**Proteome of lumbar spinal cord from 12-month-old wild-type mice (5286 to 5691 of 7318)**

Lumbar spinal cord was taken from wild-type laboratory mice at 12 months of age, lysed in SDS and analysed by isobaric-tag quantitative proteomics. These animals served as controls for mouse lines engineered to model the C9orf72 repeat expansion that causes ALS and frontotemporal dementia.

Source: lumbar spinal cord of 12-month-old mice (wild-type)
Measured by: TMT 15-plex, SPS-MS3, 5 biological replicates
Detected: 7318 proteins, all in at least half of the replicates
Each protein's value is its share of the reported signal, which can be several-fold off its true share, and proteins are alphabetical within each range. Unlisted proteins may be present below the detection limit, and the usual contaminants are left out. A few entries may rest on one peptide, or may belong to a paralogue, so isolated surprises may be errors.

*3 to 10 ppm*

| Gene | Protein |
| --- | --- |
| Abcc4 | ATP-binding cassette sub-family C member 4 |
| Abcc9 | ATP-binding cassette sub-family C member 9 |
| Abcg1 | ATP-binding cassette sub-family G member 1 |
| Ablim3 | Actin-binding LIM protein 3 |
| Abtb2 | Ankyrin repeat and BTB/POZ domain-containing protein 2 |
| Accs | 1-aminocyclopropane-1-carboxylate synthase-like protein 1 |
| Adck2 | Uncharacterized aarF domain-containing protein kinase 2 |
| Adcy1 | Adenylate cyclase type 1 |
| Adcy2 | Adenylate cyclase type 2 |
| Adipoq | Adiponectin |
| Adnp | Activity-dependent neuroprotector homeobox protein |
| Aebp1 | Adipocyte enhancer-binding protein 1 |
| Afm | Afamin |
| Aif1 | Allograft inflammatory factor 1 |
| Akap8 | A-kinase anchor protein 8 |
| Akap8l | A-kinase anchor protein 8-like |
| Akap9 | A-kinase anchor protein 9 |
| Alg10b | Dol-P-Glc:Glc(2)Man(9)GlcNAc(2)-PP-Dol alpha-1,2-glucosyltransferase |
| Alg9 | Alpha-1,2-mannosyltransferase ALG9 |
| Alox5ap | Arachidonate 5-lipoxygenase-activating protein |
| Amfr | E3 ubiquitin-protein ligase AMFR |
| Amot | Angiomotin |
| Ankle2 | Ankyrin repeat and LEM domain-containing protein 2 |
| Ano6 | Anoctamin-6 |
| Aph1a | Gamma-secretase subunit APH-1A |
| Arhgap6 | Rho GTPase-activating protein 6 |
| Arid1a | AT-rich interactive domain-containing protein 1A |
| Arl2bp | ADP-ribosylation factor-like protein 2-binding protein |
| Arl6ip4 | ADP-ribosylation factor-like protein 6-interacting protein 4 |
| Arnt2 | Aryl hydrocarbon receptor nuclear translocator 2 |
| Asb13 | Ankyrin repeat and SOCS box protein 13 |
| Ascc1 | Activating signal cointegrator 1 complex subunit 1 |
| Ash2l | Set1/Ash2 histone methyltransferase complex subunit ASH2 |
| Atg101 | Autophagy-related protein 101 |
| Atp11b | Phospholipid-transporting ATPase IF |
| Atp11c | Phospholipid-transporting ATPase 11C |
| Atp23 | Mitochondrial inner membrane protease ATP23 homolog |
| Atp4a | Potassium-transporting ATPase alpha chain 1 |
| Atp9b | Probable phospholipid-transporting ATPase IIB |
| Azi2 | 5-azacytidine-induced protein 2 |
| B3galt5 | Beta-1,3-galactosyltransferase 5 |
| Bak1 | Bcl-2 homologous antagonist/killer |
| Bet1 | BET1 homolog |
| Bin2 | Bridging integrator 2 |
| Bltp1 | Bridge-like lipid transfer protein family member 1 |
| Bmpr2 | Bone morphogenetic protein receptor type-2 |
| Brap | BRCA1-associated protein |
| Brinp1 | BMP/retinoic acid-inducible neural-specific protein 1 |
| Bud31 | Protein BUD31 homolog |
| C1qtnf5 | Complement C1q tumor necrosis factor-related protein 5 |
| C2cd4c | C2 calcium-dependent domain-containing protein 4C |
| Cacfd1 | Calcium channel flower homolog |
| Camkmt | Calmodulin-lysine N-methyltransferase |
| Cbx1 | Chromobox protein homolog 1 |
| Ccdc85b | Coiled-coil domain-containing protein 85B |
| Ccm2 | Cerebral cavernous malformations protein 2 homolog |
| Ccp110 | Centriolar coiled-coil protein of 110 kDa |
| Cd109 | CD109 antigen |
| Cdc123 | Translation initiation factor eIF2 assembly protein |
| Cdk17 | Cyclin-dependent kinase 17 |
| Cdkn2aip | CDKN2A-interacting protein |
| Cfap410 | Cilia- and flagella-associated protein 410 |
| Cgn | Cingulin |
| Chchd5 | Coiled-coil-helix-coiled-coil-helix domain-containing protein 5 |
| Chn2 | Beta-chimaerin |
| Ciao3 | Cytosolic iron-sulfur assembly component 3 |
| Cnksr2 | Connector enhancer of kinase suppressor of ras 2 |
| Cnot7 | CCR4-NOT transcription complex subunit 7 |
| Cntnap5a | Contactin-associated protein like 5-1 |
| Cog2 | Conserved oligomeric Golgi complex subunit 2 |
| Col28a1 | Collagen alpha-1(XXVIII) chain |
| Copz2 | Coatomer subunit zeta-2 |
| Coq8b | Atypical kinase COQ8B, mitochondrial |
| Cox15 | Heme A synthase COX15 |
| Cpq | Carboxypeptidase Q |
| Cpsf1 | Cleavage and polyadenylation specificity factor subunit 1 |
| Cpsf3 | Cleavage and polyadenylation specificity factor subunit 3 |
| Crhbp | Corticotropin-releasing factor-binding protein |
| Ctbs | Di-N-acetylchitobiase |
| Cth | Cystathionine gamma-lyase |
| Cwc27 | Spliceosome-associated protein CWC27 homolog |
| Cyp2d11 | Cytochrome P450 2D11 |
| Dab2 | Disabled homolog 2 |
| Dennd4c | DENN domain-containing protein 4C |
| Dennd5b | DENN domain-containing protein 5B |
| Depdc5 | GATOR1 complex protein DEPDC5 |
| Dhps | Deoxyhypusine synthase |
| Disp2 | Protein dispatched homolog 2 |
| Dixdc1 | Dixin |
| Dnajb8 | DnaJ homolog subfamily B member 8 |
| Dnajc12 | DnaJ homolog subfamily C member 12 |
| Dnph1 | 5-hydroxymethyl-dUMP N-hydrolase |
| Dock8 | Dedicator of cytokinesis protein 8 |
| Dolpp1 | Dolichyldiphosphatase 1 |
| Dsp | Desmoplakin |
| Dusp14 | Dual specificity protein phosphatase 14 |
| Dusp19 | Dual specificity protein phosphatase 19 |
| Ebag9 | Receptor-binding cancer antigen expressed on SiSo cells |
| Ebf1 | Transcription factor COE1 |
| Ecel1 | Endothelin-converting enzyme-like 1 |
| Echdc3 | Enoyl-CoA hydratase domain-containing protein 3, mitochondrial |
| Eeig1 | Early estrogen-induced gene 1 protein |
| Eepd1 | Endonuclease/exonuclease/phosphatase family domain-containing protein 1 |
| Ei24 | Etoposide-induced protein 2.4 |
| Eif2ak2 | Interferon-induced, double-stranded RNA-activated protein kinase |
| Eogt | EGF domain-specific O-linked N-acetylglucosamine transferase |
| Ep400 | E1A-binding protein p400 |
| Epg5 | Ectopic P granules protein 5 homolog |
| Ercc4 | DNA repair endonuclease XPF |
| Ess2 | Splicing factor ESS-2 homolog |
| Exosc6 | Exosome complex component MTR3 |
| Exosc7 | Exosome complex exonuclease RRP42 |
| Fads2 | Acyl-CoA 6-desaturase |
| Fam107b | Protein FAM107B |
| Fam13c | Protein FAM13C |
| Fam185a | Protein FAM185A |
| Fancm | Fanconi anemia group M protein homolog |
| Fars2 | Phenylalanine--tRNA ligase, mitochondrial |
| Fbln1 | Fibulin-1 |
| Fbxo10 | F-box only protein 10 |
| Fbxo21 | F-box only protein 21 |
| Fbxw5 | F-box/WD repeat-containing protein 5 |
| Fcgrt | IgG receptor FcRn large subunit p51 |
| Fdx2 | Ferredoxin-2, mitochondrial |
| Fer1l4 | Fer-1-like protein 4 |
| Fgfr1op2 | FGFR1 oncogene partner 2 homolog |
| Fhl3 | Four and a half LIM domains protein 3 |
| Fip1l1 | Pre-mRNA 3'-end-processing factor FIP1 |
| Fmc1 | Protein FMC1 homolog |
| Frg1 | Protein FRG1 |
| Fxn | Frataxin, mitochondrial |
| Fzd7 | Frizzled-7 |
| Gab2 | GRB2-associated-binding protein 2 |
| Gabrb2 | Gamma-aminobutyric acid receptor subunit beta-2 |
| Gbp7 | Guanylate-binding protein 7 |
| Gcc1 | GRIP and coiled-coil domain-containing protein 1 |
| Gemin5 | Gem-associated protein 5 |
| Gkap1 | G kinase-anchoring protein 1 |
| Gprin3 | G protein-regulated inducer of neurite outgrowth 3 |
| Grin2b | Glutamate receptor ionotropic, NMDA 2B |
| Grk6 | G protein-coupled receptor kinase 6 |
| Grm4 | Metabotropic glutamate receptor 4 |
| Gtf3c5 | General transcription factor 3C polypeptide 5 |
| Gusb | Beta-glucuronidase |
| Hcls1 | Hematopoietic lineage cell-specific protein |
| Hmgb2 | High mobility group protein B2 |
| Idnk | Probable gluconokinase |
| Ifit1 | Antiviral innate immune response effector IFIT1 |
| Igf2r | Cation-independent mannose-6-phosphate receptor |
| Igfbp5 | Insulin-like growth factor-binding protein 5 |
| Igsf21 | Immunoglobulin superfamily member 21 |
| Ikbkb | Inhibitor of nuclear factor kappa-B kinase subunit beta |
| Inmt | Indolethylamine N-methyltransferase |
| Irak1 | Interleukin-1 receptor-associated kinase 1 |
| Irf2bp2 | Interferon regulatory factor 2-binding protein 2 |
| Islr | Immunoglobulin superfamily containing leucine-rich repeat protein |
| Itgb3 | Integrin beta-3 |
| Itpka | Inositol-trisphosphate 3-kinase A |
| Itprid2 | Protein ITPRID2 |
| Jmjd1c | Probable JmjC domain-containing histone demethylation protein 2C |
| Kcnd1 | A-type voltage-gated potassium channel KCND1 |
| Kcnj11 | ATP-sensitive inward rectifier potassium channel 11 |
| Kcnma1 | Calcium-activated potassium channel subunit alpha-1 |
| Kcnt1 | Potassium channel subfamily T member 1 |
| Kctd3 | BTB/POZ domain-containing protein KCTD3 |
| Kiaa1671 | Uncharacterized protein KIAA1671 |
| Kirrel3 | Kin of IRRE-like protein 3 |
| Klhl6 | Kelch-like protein 6 |
| Klkb1 | Plasma kallikrein |
| Krt19 | Keratin, type I cytoskeletal 19 |
| Larp6 | La-related protein 6 |
| Ldb3 | LIM domain-binding protein 3 |
| Leprot | Leptin receptor gene-related protein |
| Leprotl1 | Leptin receptor overlapping transcript-like 1 |
| Lhfpl2 | LHFPL tetraspan subfamily member 2 protein |
| Lhfpl4 | LHFPL tetraspan subfamily member 4 protein |
| Limk2 | LIM domain kinase 2 |
| Lims2 | LIM and senescent cell antigen-like-containing domain protein 2 |
| Lmcd1 | LIM and cysteine-rich domains protein 1 |
| Lpcat3 | Lysophospholipid acyltransferase 5 |
| Lrba | Lipopolysaccharide-responsive and beige-like anchor protein |
| Lrch3 | DISP complex protein LRCH3 |
| Lrrc1 | Leucine-rich repeat-containing protein 1 |
| Lrrc8c | Volume-regulated anion channel subunit LRRC8C |
| Lsp1 | Lymphocyte-specific protein 1 |
| Lurap1 | Leucine rich adaptor protein 1 |
| Lurap1l | Leucine rich adaptor protein 1-like |
| Lyst | Lysosomal-trafficking regulator |
| Manba | Beta-mannosidase |
| Map3k10 | Mitogen-activated protein kinase kinase kinase 10 |
| Map3k5 | Mitogen-activated protein kinase kinase kinase 5 |
| Map3k9 | Mitogen-activated protein kinase kinase kinase 9 |
| Mapk11 | Mitogen-activated protein kinase 11 |
| Mblac1 | Metallo-beta-lactamase domain-containing protein 1 |
| Meak7 | MTOR-associated protein MEAK7 |
| Mertk | Tyrosine-protein kinase Mer |
| Mfap4 | Microfibril-associated glycoprotein 4 |
| Mib1 | E3 ubiquitin-protein ligase MIB1 |
| Minpp1 | Multiple inositol polyphosphate phosphatase 1 |
| Mlip | Muscular LMNA-interacting protein |
| Mrpl27 | Large ribosomal subunit protein bL27m |
| Mrpl33 | Large ribosomal subunit protein bL33m |
| Mrpl45 | Large ribosomal subunit protein mL45 |
| Mrps14 | Small ribosomal subunit protein uS14m |
| Msrb1 | Methionine-R-sulfoxide reductase B1 |
| Mtg1 | Mitochondrial ribosome-associated GTPase 1 |
| Mthfsd | Methenyltetrahydrofolate synthase domain-containing protein |
| Mtmr12 | Myotubularin-related protein 12 |
| Mto1 | 5-taurinomethyluridine-[tRNA] synthase subunit MTO1, mitochondrial |
| Mtus2 | Microtubule-associated tumor suppressor candidate 2 homolog |
| Myl1 | Myosin light chain 1/3, skeletal muscle isoform |
| Myorg | Myogenesis-regulating glycosidase |
| N4bp1 | NEDD4-binding protein 1 |
| Nat1 | Arylamine N-acetyltransferase 1 |
| Nelfb | Negative elongation factor B |
| Nelfe | Negative elongation factor E |
| Neurl4 | Neuralized-like protein 4 |
| Nfkb1 | Nuclear factor NF-kappa-B p105 subunit |
| Nhp2 | H/ACA ribonucleoprotein complex subunit 2 |
| Nkrf | NF-kappa-B-repressing factor |
| Nlgn1 | Neuroligin-1 |
| Nop10 | H/ACA ribonucleoprotein complex subunit 3 |
| Npr2 | Atrial natriuretic peptide receptor 2 |
| Nrp1 | Neuropilin-1 |
| Ntng1 | Netrin-G1 |
| Ntpcr | Cancer-related nucleoside-triphosphatase homolog |
| Nubp1 | Cytosolic Fe-S cluster assembly factor NUBP1 |
| Nudt18 | 8-oxo-dGDP phosphatase NUDT18 |
| Nufip2 | FMR1-interacting protein NUFIP2 |
| Nup210 | Nuclear pore membrane glycoprotein 210 |
| Nup37 | Nucleoporin Nup37 |
| Nup43 | Nucleoporin Nup43 |
| Oard1 | ADP-ribose glycohydrolase OARD1 |
| Obscn | Obscurin |
| Ogfod3 | 2-oxoglutarate and iron-dependent oxygenase domain-containing protein 3 |
| Osbp2 | Oxysterol-binding protein 2 |
| Otulin | Ubiquitin thioesterase otulin |
| P01723 | Ig lambda-1 chain V region |
| Pafah2 | Platelet-activating factor acetylhydrolase 2, cytoplasmic |
| Palld | Palladin |
| Papss2 | Bifunctional 3'-phosphoadenosine 5'-phosphosulfate synthase 2 |
| Parp4 | Protein mono-ADP-ribosyltransferase PARP4 |
| Pdcl | Phosducin-like protein |
| Pdf | Peptide deformylase, mitochondrial |
| Pds5a | Sister chromatid cohesion protein PDS5 homolog A |
| Pex1 | Peroxisomal ATPase PEX1 |
| Phactr3 | Phosphatase and actin regulator 3 |
| Phlpp1 | PH domain leucine-rich repeat-containing protein phosphatase 1 |
| Phykpl | 5-phosphohydroxy-L-lysine phospho-lyase |
| Pkn2 | Serine/threonine-protein kinase N2 |
| Plp2 | Proteolipid protein 2 |
| Plxnb3 | Plexin-B3 |
| Plxnc1 | Plexin-C1 |
| Pnkp | Bifunctional polynucleotide phosphatase/kinase |
| Pnoc | Prepronociceptin |
| Polr2c | DNA-directed RNA polymerase II subunit RPB3 |
| Pon3 | Serum paraoxonase/lactonase 3 |
| Ppcdc | Phosphopantothenoylcysteine decarboxylase |
| Ppfibp1 | Liprin-beta-1 |
| Ppp1r14c | Protein phosphatase 1 regulatory subunit 14C |
| Ppp1r1c | Protein phosphatase 1 regulatory subunit 1C |
| Ppp1r3g | Protein phosphatase 1 regulatory subunit 3G |
| Ppp1r8 | Nuclear inhibitor of protein phosphatase 1 |
| Ppp4r2 | Serine/threonine-protein phosphatase 4 regulatory subunit 2 |
| Ppp4r3a | Serine/threonine-protein phosphatase 4 regulatory subunit 3A |
| Prkci | Protein kinase C iota type |
| Prp4k | Serine/threonine-protein kinase PRP4 homolog |
| Psd | PH and SEC7 domain-containing protein 1 |
| Ptbp3 | Polypyrimidine tract-binding protein 3 |
| Ptk2b | Protein-tyrosine kinase 2-beta |
| Ptk7 | Inactive tyrosine-protein kinase 7 |
| Ptprc | Receptor-type tyrosine-protein phosphatase C |
| Ptprj | Receptor-type tyrosine-protein phosphatase eta |
| Q0VG49 | Uncharacterized protein C15orf61 homolog |
| Q3TQI7 | Splicing factor C9orf78 homolog |
| Qpct | Glutaminyl-peptide cyclotransferase |
| Qprt | Nicotinate-nucleotide pyrophosphorylase [carboxylating] |
| Rab11fip2 | Rab11 family-interacting protein 2 |
| Rab3ip | Rab-3A-interacting protein |
| Rad50 | DNA repair protein RAD50 |
| Rasal1 | RasGAP-activating-like protein 1 |
| Rasl2-9 | GTP-binding nuclear protein Ran, testis-specific isoform |
| Rbks | Ribokinase |
| Rbm15 | RNA-binding protein 15 |
| Rbm22 | Pre-mRNA-splicing factor RBM22 |
| Rbm42 | RNA-binding protein 42 |
| Rbp4 | Retinol-binding protein 4 |
| Rell1 | RELT-like protein 1 |
| Retreg1 | Reticulophagy regulator 1 |
| Rhbdf1 | Inactive rhomboid protein 1 |
| Rhof | Rho-related GTP-binding protein RhoF |
| Ric8b | Chaperone Ric-8B |
| Riok3 | Serine/threonine-protein kinase RIO3 |
| Rlbp1 | Retinaldehyde-binding protein 1 |
| Rmdn2 | Regulator of microtubule dynamics protein 2 |
| Rnf130 | E3 ubiquitin-protein ligase RNF130 |
| Rnf141 | RING finger protein 141 |
| Rnf20 | E3 ubiquitin-protein ligase BRE1A |
| Rpap1 | RNA polymerase II-associated protein 1 |
| Rpp30 | Ribonuclease P protein subunit p30 |
| Rps6kc1 | Ribosomal protein S6 kinase delta-1 |
| Rspry1 | RING finger and SPRY domain-containing protein 1 |
| Rundc3b | RUN domain-containing protein 3B |
| Samd4b | Protein Smaug homolog 2 |
| Scn3b | Sodium channel regulatory subunit beta-3 |
| Sdf2 | Stromal cell-derived factor 2 |
| Sdhaf3 | Succinate dehydrogenase assembly factor 3, mitochondrial |
| Sec14l1 | SEC14-like protein 1 |
| Serping1 | Plasma protease C1 inhibitor |
| Sez6l | Seizure 6-like protein |
| Sgsm3 | Small G protein signaling modulator 3 |
| Sh2d3c | SH2 domain-containing protein 3C |
| Siae | Sialate O-acetylesterase |
| Sil1 | Nucleotide exchange factor SIL1 |
| Sin3a | Paired amphipathic helix protein Sin3a |
| Slc15a2 | Solute carrier family 15 member 2 |
| Slc24a4 | Sodium/potassium/calcium exchanger 4 |
| Slc29a2 | Equilibrative nucleoside transporter 2 |
| Slc33a1 | Acetyl-coenzyme A transporter 1 |
| Slc35d3 | Solute carrier family 35 member D3 |
| Smad1 | Mothers against decapentaplegic homolog 1 |
| Smad2 | Mothers against decapentaplegic homolog 2 |
| Smarcal1 | SWI/SNF-related matrix-associated actin-dependent regulator of chromatin subfamily A-like protein 1 |
| Smchd1 | Structural maintenance of chromosomes flexible hinge domain-containing protein 1 |
| Smg1 | Serine/threonine-protein kinase SMG1 |
| Smg5 | Nonsense-mediated mRNA decay factor SMG5 |
| Smg9 | Nonsense-mediated mRNA decay factor SMG9 |
| Smug1 | Single-strand selective monofunctional uracil DNA glycosylase |
| Smyd2 | N-lysine methyltransferase SMYD2 |
| Snupn | Snurportin-1 |
| Snx13 | Sorting nexin-13 |
| Snx14 | Sorting nexin-14 |
| Snx25 | Sorting nexin-25 |
| Sorcs1 | VPS10 domain-containing receptor SorCS1 |
| Sowahc | Ankyrin repeat domain-containing protein SOWAHC |
| Spock1 | Testican-1 |
| Srarp | Steroid receptor-associated and regulated protein |
| Srpk1 | SRSF protein kinase 1 |
| Srsf9 | Serine/arginine-rich splicing factor 9 |
| Srxn1 | Sulfiredoxin-1 |
| Stag2 | Cohesin subunit SA-2 |
| Stambpl1 | AMSH-like protease |
| Stard3nl | STARD3 N-terminal-like protein |
| Stard7 | StAR-related lipid transfer protein 7, mitochondrial |
| Stau2 | Double-stranded RNA-binding protein Staufen homolog 2 |
| Stk38 | Serine/threonine-protein kinase 38 |
| Sumf2 | Inactive C-alpha-formylglycine-generating enzyme 2 |
| Sybu | Syntabulin |
| Sympk | Symplekin |
| Tcaf1 | TRPM8 channel-associated factor 1 |
| Tdh | L-threonine 3-dehydrogenase, mitochondrial |
| Tdrd3 | Tudor domain-containing protein 3 |
| Thoc2 | THO complex subunit 2 |
| Tle5 | TLE family member 5 |
| Tm7sf2 | Delta(14)-sterol reductase TM7SF2 |
| Tmbim1 | Protein lifeguard 3 |
| Tmed5 | Transmembrane emp24 domain-containing protein 5 |
| Tmeff2 | Tomoregulin-2 |
| Tmem119 | Transmembrane protein 119 |
| Tmem132e | Transmembrane protein 132E |
| Tmem19 | Transmembrane protein 19 |
| Tmem223 | Transmembrane protein 223 |
| Tmem230 | Transmembrane protein 230 |
| Tmem240 | Transmembrane protein 240 |
| Tmem50b | Transmembrane protein 50B |
| Tnrc6b | Trinucleotide repeat-containing gene 6B protein |
| Tp53bp2 | Apoptosis-stimulating of p53 protein 2 |
| Tprn | Taperin |
| Trim56 | E3 ubiquitin-protein ligase TRIM56 |
| Trmt1 | tRNA (guanine(26)-N(2))-dimethyltransferase |
| Trmt2a | tRNA (uracil-5-)-methyltransferase homolog A |
| Trmt6 | tRNA (adenine(58)-N(1))-methyltransferase non-catalytic subunit TRM6 |
| Tspan8 | Tetraspanin-8 |
| Ttc3 | E3 ubiquitin-protein ligase TTC3 |
| Ttc5 | Tetratricopeptide repeat protein 5 |
| Tubgcp4 | Gamma-tubulin complex component 4 |
| Tulp3 | Tubby-related protein 3 |
| Tusc2 | Tumor suppressor candidate 2 |
| Tyro3 | Tyrosine-protein kinase receptor TYRO3 |
| Uba52 | Ubiquitin-ribosomal protein eL40 fusion protein |
| Ubap1 | Ubiquitin-associated protein 1 |
| Ubtd2 | Ubiquitin domain-containing protein 2 |
| Vamp5 | Vesicle-associated membrane protein 5 |
| Vangl2 | Vang-like protein 2 |
| Vav3 | Guanine nucleotide exchange factor VAV3 |
| Vma12 | Vacuolar ATPase assembly protein VMA12 |
| Vma22 | Vacuolar ATPase assembly protein VMA22 |
| Vps8 | Vacuolar protein sorting-associated protein 8 homolog |
| Vwa7 | von Willebrand factor A domain-containing protein 7 |
| Wdr18 | WD repeat-containing protein 18 |
| Wdr73 | Integrator complex assembly factor WDR73 |
| Wnk3 | Serine/threonine-protein kinase WNK3 |
| Wnt6 | Protein Wnt-6 |
| Wrnip1 | ATPase WRNIP1 |
| Xirp2 | Xin actin-binding repeat-containing protein 2 |
| Xrcc6 | X-ray repair cross-complementing protein 6 |
| Xrn2 | 5'-3' exoribonuclease 2 |
| Yaf2 | YY1-associated factor 2 |
| Yif1b | Protein YIF1B |
| Yipf4 | Protein YIPF4 |
| Ylpm1 | YLP motif-containing protein 1 |
| Yod1 | Ubiquitin thioesterase OTU1 |
| Zc3hav1 | Zinc finger CCCH-type antiviral protein 1 |
| Zdhhc2 | Palmitoyltransferase ZDHHC2 |
| Znf638 | Zinc finger protein 638 |
| Zng1 | Zinc-regulated GTPase metalloprotein activator 1 |